ABCC10 (ABC transporter C family member 10) in Arabidopsis thaliana

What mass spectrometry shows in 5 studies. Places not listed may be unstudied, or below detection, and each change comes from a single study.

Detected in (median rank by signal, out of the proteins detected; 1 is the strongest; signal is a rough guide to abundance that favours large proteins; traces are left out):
  whole plant; #6300 of 10000 (1 study)

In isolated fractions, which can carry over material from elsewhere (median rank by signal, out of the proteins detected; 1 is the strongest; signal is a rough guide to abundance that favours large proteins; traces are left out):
  root, plasma membrane; #1400 of 4800 (1 study)

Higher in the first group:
  seeds of Arabidopsis thaliana accession Col-0 | imbibed (48 h) vs freshly harvested seeds, polysomal fraction | 5.4x (n=3)

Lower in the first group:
  roots of 11-day-old Arabidopsis thaliana seedlings | 10 mM KNO3 vs 1 mM KNO3, in anac mutant | 1.5x (n=3)
  shoots of Arabidopsis thaliana seedlings | 48 h phosphate resupply vs continued phosphate starvation | 4.4x (n=4)